RXRG Retinoic acid receptor RXR-gamma, Homo sapiens [P48443]

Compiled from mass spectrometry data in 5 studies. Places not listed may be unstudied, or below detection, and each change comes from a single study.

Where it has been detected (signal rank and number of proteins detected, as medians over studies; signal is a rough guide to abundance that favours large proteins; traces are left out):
• diffuse intrinsic pontine glioma cells — rank 2000 of 3300 (1 study)

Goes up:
• day 10 vs day 0 of neuronal differentiation [H9 human embryonic stem cells differentiating into induced neurons by NGN2 induction]: 1.5-fold (n=2)
• day 12 vs day 0 of neuronal differentiation [H9 human embryonic stem cells differentiating into induced neurons by NGN2 induction]: 1.5-fold (n=2)
• day 3 of neuronal differentiation vs undifferentiated iPSCs [human KOLF2.1J iPSCs differentiated into neurons in culture]: 1.7-fold (n=5)

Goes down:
• riboflavin-deficient vs 1 µM riboflavin medium, 144 h [human A375 melanoma cells]: 1.9-fold (n=5)
• day 4 vs day 0 of neuronal differentiation [H9 human embryonic stem cells differentiating into induced neurons by NGN2 induction]: 1.5-fold (n=2)
• etoposide-resistant WERI-ETOR vs parental WERI-RB1 [human WERI-RB1 retinoblastoma cells]: 2.9-fold (n=5)